## Synemin (SYNM) in Sus scrofa

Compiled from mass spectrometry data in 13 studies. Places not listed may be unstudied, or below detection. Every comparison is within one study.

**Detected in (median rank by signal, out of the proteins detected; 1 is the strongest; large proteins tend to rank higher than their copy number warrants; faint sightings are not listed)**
  skeletal muscle  no. 200 of 1900 (2 studies, 140 to 250)
  fermented sausage (Sus scrofa with Lactococcus lactis)  no. 210 of 1900 (1 study)
  heart  no. 330 of 2400 (1 study)
  glomerulus  no. 310 of 1400 (1 study)
  lung lower lobe  no. 480 of 3200 (1 study)
  lung upper lobe  no. 620 of 2900 (1 study)
  heart left ventricle  no. 600 of 2400 (2 studies, 250 to 960)
  endometrium  no. 1300 of 5100 (1 study)
  lung  no. 1300 of 4600 (1 study)
  lung  no. 1800 of 6100 (1 study)
  breast  no. 1300 of 2200 (1 study)

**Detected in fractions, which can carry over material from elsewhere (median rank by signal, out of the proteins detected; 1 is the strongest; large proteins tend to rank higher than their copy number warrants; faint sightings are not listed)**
  stomach, extracellular matrix  no. 37 of 560 (1 study)
  stomach, decellularized extracellular matrix  no. 45 of 310 (1 study)
  small intestine, decellularized extracellular matrix  no. 100 of 730 (1 study)
  heart, extracellular matrix  no. 100 of 530 (1 study)